Title: cxadr – Coxsackievirus and adenovirus receptor homolog, Danio rerio

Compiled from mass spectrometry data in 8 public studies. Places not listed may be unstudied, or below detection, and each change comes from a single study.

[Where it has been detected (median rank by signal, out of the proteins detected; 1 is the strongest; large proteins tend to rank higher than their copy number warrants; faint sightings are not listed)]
  liver: rank 930 of 5200 (1 study)
  brain: rank 440 of 800 (1 study)
  retina: rank 690 of 1300 (1 study)
  embryo: rank 2400 of 7700 (1 study)
  eye: rank 1500 of 2700 (1 study)
  larva: rank 3300 of 6000 (1 study)
  larval trunk: rank 3400 of 5700 (1 study)

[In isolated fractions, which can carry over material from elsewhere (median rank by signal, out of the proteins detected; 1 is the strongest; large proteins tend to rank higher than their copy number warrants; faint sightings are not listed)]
  lens, nucleus: rank 110 of 1500 (1 study)
  lens, cortex: rank 280 of 1600 (1 study)